RTN1 – Reticulon, Bos taurus

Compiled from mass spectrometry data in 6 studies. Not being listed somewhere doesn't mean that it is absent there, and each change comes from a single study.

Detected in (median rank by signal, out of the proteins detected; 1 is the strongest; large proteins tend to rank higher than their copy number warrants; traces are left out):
  arcuate nucleus | #140 of 4300 (1 study)
  cerebral cortex | #190 of 1200 (1 study)
  anterior pituitary | #510 of 3800 (1 study)
  4-6 cell embryo | #740 of 1600 (1 study)
  embryo | #1200 of 1700 (1 study)

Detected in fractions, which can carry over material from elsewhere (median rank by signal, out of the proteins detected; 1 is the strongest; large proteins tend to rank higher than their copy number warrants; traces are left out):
  rod outer segments, membranes | #380 of 2900 (1 study)